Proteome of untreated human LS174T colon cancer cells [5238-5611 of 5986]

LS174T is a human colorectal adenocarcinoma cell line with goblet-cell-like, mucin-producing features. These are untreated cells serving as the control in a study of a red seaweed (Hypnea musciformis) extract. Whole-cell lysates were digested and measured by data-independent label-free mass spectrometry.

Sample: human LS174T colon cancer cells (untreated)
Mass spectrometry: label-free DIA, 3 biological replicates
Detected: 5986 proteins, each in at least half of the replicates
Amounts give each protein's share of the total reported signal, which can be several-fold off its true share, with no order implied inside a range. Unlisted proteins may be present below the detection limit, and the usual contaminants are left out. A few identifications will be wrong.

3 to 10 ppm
ABRAXAS1 – BRCA1-A complex subunit Abraxas 1
ACADS – Short-chain specific acyl-CoA dehydrogenase, mitochondrial
ACOT1 – Acyl-coenzyme A thioesterase 1
ACSF3 – Malonate--CoA ligase ACSF3, mitochondrial
ADAP1 – Arf-GAP with dual PH domain-containing protein 1
ADIPOR1 – Adiponectin receptor protein 1
AEBP2 – Zinc finger protein AEBP2
AFTPH – Aftiphilin
AGPAT1 – 1-acyl-sn-glycerol-3-phosphate acyltransferase alpha
AJUBA – LIM domain-containing protein ajuba
AKAP17A – A-kinase anchor protein 17A
AKAP9 – A-kinase anchor protein 9
ALKBH7 – Alpha-ketoglutarate-dependent dioxygenase alkB homolog 7, mitochondrial
ANAPC10 – Anaphase-promoting complex subunit 10
ANKRD10 – Ankyrin repeat domain-containing protein 10
ANTXR2 – Anthrax toxin receptor 2
AP4B1 – AP-4 complex subunit beta-1
ARHGAP21 – Rho GTPase-activating protein 21
ARHGAP26 – Rho GTPase-activating protein 26
ARHGEF12 – Rho guanine nucleotide exchange factor 12
ARHGEF5 – Rho guanine nucleotide exchange factor 5
ARID1B – AT-rich interactive domain-containing protein 1B
ARID4A – AT-rich interactive domain-containing protein 4A
ARID4B – AT-rich interactive domain-containing protein 4B
ARMH3 – Armadillo-like helical domain-containing protein 3
ASCL2 – Achaete-scute homolog 2
ATP13A3 – Polyamine-transporting ATPase 13A3
ATP9A – Probable phospholipid-transporting ATPase IIA
AXIN1 – Axin-1
AXIN2 – Axin-2
B3GAT3 – Galactosylgalactosylxylosylprotein 3-beta-glucuronosyltransferase 3
B3GLCT – Beta-1,3-glucosyltransferase
BAP1 – Ubiquitin carboxyl-terminal hydrolase BAP1
BAZ2B – Bromodomain adjacent to zinc finger domain protein 2B
BCAP29 – B-cell receptor-associated protein 29
BCKDK – Branched-chain alpha-ketoacid dehydrogenase kinase
BET1 – BET1 homolog
BET1L – BET1-like protein
BLOC1S3 – Biogenesis of lysosome-related organelles complex 1 subunit 3
BMP4 – Bone morphogenetic protein 4
BPNT2 – Golgi-resident adenosine 3',5'-bisphosphate 3'-phosphatase
BSCL2 – Seipin
BSDC1 – BSD domain-containing protein 1
BSPRY – B box and SPRY domain-containing protein
C2CD2L – Phospholipid transfer protein C2CD2L
C2orf69 – Mitochondrial protein C2orf69
C3orf38 – Uncharacterized protein C3orf38
CABIN1 – Calcineurin-binding protein cabin-1
CAPN7 – Calpain-7
CARD19 – Caspase recruitment domain-containing protein 19
CASKIN2 – Caskin-2
CASP9 – Caspase-9
CBS – Cystathionine beta-synthase
CCDC127 – Coiled-coil domain-containing protein 127
CCDC43 – Coiled-coil domain-containing protein 43
CCND3 – G1/S-specific cyclin-D3
CCNL2 – Cyclin-L2
CCPG1 – Cell cycle progression protein 1
CDC25C – M-phase inducer phosphatase 3
CDH23 – Cadherin-23
CDK13 – Cyclin-dependent kinase 13
CDS1 – Phosphatidate cytidylyltransferase 1
CEP170B – Centrosomal protein of 170 kDa protein B
CEP41 – Centrosomal protein of 41 kDa
CEP78 – Centrosomal protein of 78 kDa
CIR1 – Corepressor interacting with RBPJ 1
CIZ1 – Cip1-interacting zinc finger protein
CLP1 – Polyribonucleotide 5'-hydroxyl-kinase Clp1
CMC1 – COX assembly mitochondrial protein homolog
CNNM4 – Metal transporter CNNM4
CNOT8 – CCR4-NOT transcription complex subunit 8
COMMD3 – COMM domain-containing protein 3
COMMD9 – COMM domain-containing protein 9
COQ7 – NADPH-dependent 3-demethoxyubiquinone 3-hydroxylase, mitochondrial
COX16 – Cytochrome c oxidase assembly protein COX16 homolog, mitochondrial
CPEB2 – Cytoplasmic polyadenylation element-binding protein 2
CPNE7 – Copine-7
CTDSP1 – Carboxy-terminal domain RNA polymerase II polypeptide A small phosphatase 1
CTNNAL1 – Alpha-catulin
CTTNBP2NL – CTTNBP2 N-terminal-like protein
CTU2 – Cytoplasmic tRNA 2-thiolation protein 2
CYFIP2 – Cytoplasmic FMR1-interacting protein 2
CYP1A1 – Cytochrome P450 1A1
DCP1B – mRNA-decapping enzyme 1B
DES – Desmin
DFFB – DNA fragmentation factor subunit beta
DICER1 – Endoribonuclease Dicer
DMTN – Dematin
DOCK6 – Dedicator of cytokinesis protein 6
DPH5 – Diphthine methyl ester synthase
DUSP12 – Dual specificity protein phosphatase 12
EDRF1 – Erythroid differentiation-related factor 1
EEF2K – Eukaryotic elongation factor 2 kinase
EFR3A – Protein EFR3 homolog A
EHMT1 – Histone-lysine N-methyltransferase EHMT1
EIF2AK3 – Eukaryotic translation initiation factor 2-alpha kinase 3
EIF4ENIF1 – Eukaryotic translation initiation factor 4E transporter
ELL – RNA polymerase II elongation factor ELL
ELMO2 – Engulfment and cell motility protein 2
ELP4 – Elongator complex protein 4
ELP6 – Elongator complex protein 6
ENTPD8 – Ectonucleoside triphosphate diphosphohydrolase 8
ESS2 – Splicing factor ESS-2 homolog
FABP1 – Fatty acid-binding protein, liver
FADD – FAS-associated death domain protein
FAM3A – Protein FAM3A
FAM3D – Protein FAM3D
FANCG – Fanconi anemia group G protein
FBXL12 – F-box/LRR-repeat protein 12
FBXO21 – F-box only protein 21
FCSK – L-fucose kinase
FGD4 – FYVE, RhoGEF and PH domain-containing protein 4
FKBP7 – Peptidyl-prolyl cis-trans isomerase FKBP7
FNBP4 – Formin-binding protein 4
FOXJ3 – Forkhead box protein J3
FUT8 – Alpha-(1,6)-fucosyltransferase
FZR1 – Fizzy-related protein homolog
GALNT12 – Polypeptide N-acetylgalactosaminyltransferase 12
GALT – Galactose-1-phosphate uridylyltransferase
GCH1 – GTP cyclohydrolase 1
GID8 – Glucose-induced degradation protein 8 homolog
GIT2 – ARF GTPase-activating protein GIT2
GJA1 – Gap junction alpha-1 protein
GLB1L2 – Beta-galactosidase-1-like protein 2
GMEB1 – Glucocorticoid modulatory element-binding protein 1
GNE – Bifunctional UDP-N-acetylglucosamine 2-epimerase/N-acetylmannosamine kinase
GPATCH1 – G patch domain-containing protein 1
GPN3 – GPN-loop GTPase 3
GPRC5C – G-protein coupled receptor family C group 5 member C
GRK6 – G protein-coupled receptor kinase 6
GRPEL2 – GrpE protein homolog 2, mitochondrial
GTPBP6 – Putative GTP-binding protein 6
HECTD3 – E3 ubiquitin-protein ligase HECTD3
HMG20B – SWI/SNF-related matrix-associated actin-dependent regulator of chromatin subfamily E member 1-related
HNF1A – Hepatocyte nuclear factor 1-alpha
HNF4G – Hepatocyte nuclear factor 4-gamma
HPS6 – BLOC-2 complex member HPS6
HS1BP3 – HCLS1-binding protein 3
IL18 – Interleukin-18
ING1 – Inhibitor of growth protein 1
INTS12 – Integrator complex subunit 12
INTS15 – Integrator complex subunit 15
IPO13 – Importin-13
IRS2 – Insulin receptor substrate 2
ITGA1 – Integrin alpha-1
ITGB5 – Integrin beta-5
JADE1 – Protein Jade-1
JAM3 – Junctional adhesion molecule C
JUN – Transcription factor Jun
JUNB – Transcription factor JunB
KANSL3 – KAT8 regulatory NSL complex subunit 3
KAT2A – Histone acetyltransferase KAT2A
KBTBD2 – Kelch repeat and BTB domain-containing protein 2
KDF1 – Keratinocyte differentiation factor 1
KIF20B – Kinesin-like protein KIF20B
KIF3A – Kinesin-like protein KIF3A
KLF5 – Krueppel-like factor 5
KLHDC2 – Kelch domain-containing protein 2
KLHL42 – Kelch-like protein 42
LAMA5 – Laminin subunit alpha-5
LATS1 – Serine/threonine-protein kinase LATS1
LCOR – Ligand-dependent corepressor
LDB1 – LIM domain-binding protein 1
LHPP – Phospholysine phosphohistidine inorganic pyrophosphate phosphatase
LMBRD1 – Lysosomal cobalamin transport escort protein LMBD1
LMTK2 – Serine/threonine-protein kinase LMTK2
LRIF1 – Ligand-dependent nuclear receptor-interacting factor 1
LRIG1 – Leucine-rich repeats and immunoglobulin-like domains protein 1
LRRC42 – Leucine-rich repeat-containing protein 42
MACO1 – Macoilin
MAOA – Amine oxidase [flavin-containing] A
MAP2K5 – Dual specificity mitogen-activated protein kinase kinase 5
MAP4K5 – Mitogen-activated protein kinase kinase kinase kinase 5
MAPK8 – Mitogen-activated protein kinase 8
MARCKS – Myristoylated alanine-rich C-kinase substrate
MARVELD2 – MARVEL domain-containing protein 2
MBD4 – Methyl-CpG-binding domain protein 4
MCRIP2 – MAPK regulated corepressor interacting protein 2
MED12 – Mediator of RNA polymerase II transcription subunit 12
MED6 – Mediator of RNA polymerase II transcription subunit 6
MEN1 – Menin
METTL9 – Protein-L-histidine N-pros-methyltransferase
MEX3D – RNA-binding protein MEX3D
MFSD5 – Molybdate-anion transporter
MFSD6 – Major facilitator superfamily domain-containing protein 6
MIEF1 – Mitochondrial dynamics protein MIEF1
MLLT1 – Protein ENL
MNX1 – Motor neuron and pancreas homeobox protein 1
MON2 – Protein MON2 homolog
MRPS12 – Small ribosomal subunit protein uS12m
MTIF3 – Translation initiation factor IF-3, mitochondrial
MYL6B – Myosin light chain 6B
MYO9B – Unconventional myosin-IXb
NAGPA – N-acetylglucosamine-1-phosphodiester alpha-N-acetylglucosaminidase
NAXD – ATP-dependent (S)-NAD(P)H-hydrate dehydratase
NBR1 – Next to BRCA1 gene 1 protein
NCOA2 – Nuclear receptor coactivator 2
NDUFAF5 – Arginine-hydroxylase NDUFAF5, mitochondrial
NEK6 – Serine/threonine-protein kinase Nek6
NEK9 – Serine/threonine-protein kinase Nek9
NEPRO – Nucleolus and neural progenitor protein
NFATC3 – Nuclear factor of activated T-cells, cytoplasmic 3
NHEJ1 – Non-homologous end-joining factor 1
NRF1 – Nuclear respiratory factor 1
NUDT6 – Nucleoside diphosphate-linked moiety X motif 6
OGDHL – 2-oxoglutarate dehydrogenase-like, mitochondrial
OIP5 – Protein Mis18-beta
OSBPL3 – Oxysterol-binding protein-related protein 3
OSTM1 – Osteopetrosis-associated transmembrane protein 1
OTULINL – Inactive ubiquitin thioesterase OTULINL
PAIP2 – Polyadenylate-binding protein-interacting protein 2
PANK2 – Pantothenate kinase 2, mitochondrial
PARP16 – Protein mono-ADP-ribosyltransferase PARP16
PAXIP1 – PAX-interacting protein 1
PCDH1 – Protocadherin-1
PCNT – Pericentrin
PDPK1 – 3-phosphoinositide-dependent protein kinase 1
PEX16 – Peroxisomal membrane protein PEX16
PFKFB3 – 6-phosphofructo-2-kinase/fructose-2,6-bisphosphatase 3
PHIP – PH-interacting protein
PHKA1 – Phosphorylase b kinase regulatory subunit alpha, skeletal muscle isoform
PHLPP1 – PH domain leucine-rich repeat-containing protein phosphatase 1
PICK1 – PRKCA-binding protein
PIK3CA – Phosphatidylinositol 4,5-bisphosphate 3-kinase catalytic subunit alpha isoform
PIK3CB – Phosphatidylinositol 4,5-bisphosphate 3-kinase catalytic subunit beta isoform
PLEKHA5 – Pleckstrin homology domain-containing family A member 5
PLEKHB1 – Pleckstrin homology domain-containing family B member 1
PLEKHO2 – Pleckstrin homology domain-containing family O member 2
PLXNB1 – Plexin-B1
PNISR – Arginine/serine-rich protein PNISR
POLE3 – DNA polymerase epsilon subunit 3
POLR3H – DNA-directed RNA polymerase III subunit RPC8
POMGNT1 – Protein O-linked-mannose beta-1,2-N-acetylglucosaminyltransferase 1
PPFIA3/PPFIA1 – Liprin-alpha-3
PPP1R9A – Neurabin-1
PRCC – Proline-rich protein PRCC
PRDM10 – PR domain zinc finger protein 10
PRKCD – Protein kinase C delta type
PRMT7 – Protein arginine N-methyltransferase 7
PRR12 – Proline-rich protein 12
PSME3IP1 – PSME3-interacting protein
PTOV1 – Prostate tumor-overexpressed gene 1 protein
PTRH1 – Peptidyl-tRNA hydrolase
QSER1 – Glutamine and serine-rich protein 1
RAB2B – Ras-related protein Rab-2B
RABEP1 – Rab GTPase-binding effector protein 1
RAD18 – E3 ubiquitin-protein ligase RAD18
RALGAPA1 – Ral GTPase-activating protein subunit alpha-1
RALGAPB – Ral GTPase-activating protein subunit beta
RALGPS2 – Ras-specific guanine nucleotide-releasing factor RalGPS2
RAPGEF2 – Rap guanine nucleotide exchange factor 2
RAPGEF6 – Rap guanine nucleotide exchange factor 6
RAPH1 – Ras-associated and pleckstrin homology domains-containing protein 1
RARS2 – Probable arginine--tRNA ligase, mitochondrial
RASA1 – Ras GTPase-activating protein 1
RBIS – Ribosomal biogenesis factor
RBKS – Ribokinase
RBM45 – RNA-binding protein 45
RBM7 – RNA-binding protein 7
RCOR2 – REST corepressor 2
REG4 – Regenerating islet-derived protein 4
RGPD5 – RANBP2-like and GRIP domain-containing protein 5/6
RHBDD1 – Rhomboid-related protein 4
RHBDF2 – Inactive rhomboid protein 2
RHPN2 – Rhophilin-2
RICTOR – Rapamycin-insensitive companion of mTOR
RINT1 – RAD50-interacting protein 1
RNF169 – E3 ubiquitin-protein ligase RNF169
ROCK1 – Rho-associated protein kinase 1
RPL26L1 – Ribosomal protein uL24-like
RPUSD4 – Pseudouridylate synthase RPUSD4, mitochondrial
RSAD1 – Radical S-adenosyl methionine domain-containing protein 1, mitochondrial
RYBP – RING1 and YY1-binding protein
SCAI – Protein SCAI
SCFD2 – Sec1 family domain-containing protein 2
SCYL3 – Protein-associating with the carboxyl-terminal domain of ezrin
SDC4 – Syndecan-4
SELENOO – Protein adenylyltransferase SelO, mitochondrial
SEMA6A – Semaphorin-6A
SENP1 – Sentrin-specific protease 1
SERINC5 – Serine incorporator 5
SETD1A – Histone-lysine N-methyltransferase SETD1A
SFXN5 – Sideroflexin-5
SHOC2 – Leucine-rich repeat protein SHOC-2
SIPA1L1 – Signal-induced proliferation-associated 1-like protein 1
SIRT2 – NAD-dependent protein deacetylase sirtuin-2
SKI – Ski oncogene
SLC19A2 – Thiamine transporter 1
SLC20A2 – Sodium-dependent phosphate transporter 2
SLC25A16 – Solute carrier family 25 member 16
SLC25A17 – Peroxisomal membrane protein PMP34
SLC2A2 – Solute carrier family 2, facilitated glucose transporter member 2
SLC35B1 – Solute carrier family 35 member B1
SLC37A4 – Glucose-6-phosphate exchanger SLC37A4
SLC38A10 – Solute carrier family 38 member 10
SLC41A3 – Solute carrier family 41 member 3
SLC43A1 – Large neutral amino acids transporter small subunit 3
SLC67A1 – Solute carrier family 67 member A1
SLC9A1 – Sodium/hydrogen exchanger 1
SMIM12 – Small integral membrane protein 12
SMIM7 – Small integral membrane protein 7
SMPD2 – Sphingomyelin phosphodiesterase 2
SNX33 – Sorting nexin-33
SOS1 – Son of sevenless homolog 1
SP3 – Transcription factor Sp3
SP8 – Transcription factor Sp8
SRSF8 – Serine/arginine-rich splicing factor 8
STARD3 – StAR-related lipid transfer protein 3
STX19 – Syntaxin-19
STX6 – Syntaxin-6
SUPT7L – STAGA complex 65 subunit gamma
SYNE3 – Nesprin-3
SYS1 – Protein SYS1 homolog
SYTL1 – Synaptotagmin-like protein 1
SYTL4 – Synaptotagmin-like protein 4
TADA3 – Transcriptional adapter 3
TAPT1 – Transmembrane anterior posterior transformation protein 1 homolog
TBC1D13 – TBC1 domain family member 13
TBC1D20 – TBC1 domain family member 20
TENM3 – Teneurin-3
TFAP2A – Transcription factor AP-2-alpha
THAP4 – Peroxynitrite isomerase THAP4
THTPA – Thiamine-triphosphatase
TIMELESS – Protein timeless homolog
TLK2 – Serine/threonine-protein kinase tousled-like 2
TM7SF3 – Transmembrane 7 superfamily member 3
TMEM101 – Transmembrane protein 101
TMEM223 – Transmembrane protein 223
TMEM237 – Transmembrane protein 237
TMEM63B – Mechanosensitive cation channel TMEM63B
TMEM87B – Transmembrane protein 87B
TMEM9 – Proton-transporting V-type ATPase complex assembly regulator TMEM9
TNFRSF10D – Tumor necrosis factor receptor superfamily member 10D
TOPBP1 – DNA topoisomerase 2-binding protein 1
TOR1B – Torsin-1B
TRAM2 – Translocating chain-associated membrane protein 2
TREX1 – Three-prime repair exonuclease 1
TRIM13 – E3 ubiquitin-protein ligase TRIM13
TRMT61A – tRNA (adenine(58)-N(1))-methyltransferase catalytic subunit TRMT61A
TRUB2 – Pseudouridylate synthase TRUB2, mitochondrial
TTC33 – Tetratricopeptide repeat protein 33
TTK – Dual specificity protein kinase TTK
TUBE1 – Tubulin epsilon chain
TUT1 – Speckle targeted PIP5K1A-regulated poly(A) polymerase
TWNK – Twinkle mtDNA helicase
TWSG1 – Twisted gastrulation protein homolog 1
UBAC1 – Ubiquitin-associated domain-containing protein 1
UBE2J2 – Ubiquitin-conjugating enzyme E2 J2
UHRF2 – E3 ubiquitin-protein ligase UHRF2
ULK3 – Serine/threonine-protein kinase ULK3
USH1C – Harmonin
USP13 – Ubiquitin carboxyl-terminal hydrolase 13
USP16 – Ubiquitin carboxyl-terminal hydrolase 16
UST – Uronyl 2-sulfotransferase
VEZT – Vezatin
VPS37A – Vacuolar protein sorting-associated protein 37A
VSNL1 – Visinin-like protein 1
WDR13 – WD repeat-containing protein 13
WDR41 – WD repeat-containing protein 41
WDR45B – WD repeat domain phosphoinositide-interacting protein 3
WDR89 – WD repeat-containing protein 89
WWOX – WW domain-containing oxidoreductase
XIAP – E3 ubiquitin-protein ligase XIAP
XPR1 – Solute carrier family 53 member 1
XRN1 – 5'-3' exoribonuclease 1
YEATS4 – YEATS domain-containing protein 4
ZBTB11 – Zinc finger and BTB domain-containing protein 11
ZC3H7B – Zinc finger CCCH domain-containing protein 7B
ZFAND6 – AN1-type zinc finger protein 6
ZHX1 – Zinc fingers and homeoboxes protein 1
ZNF275 – Zinc finger protein 275
ZNF609 – Zinc finger protein 609
ZNHIT6 – Box C/D snoRNA protein 1
ZNRD2 – Protein ZNRD2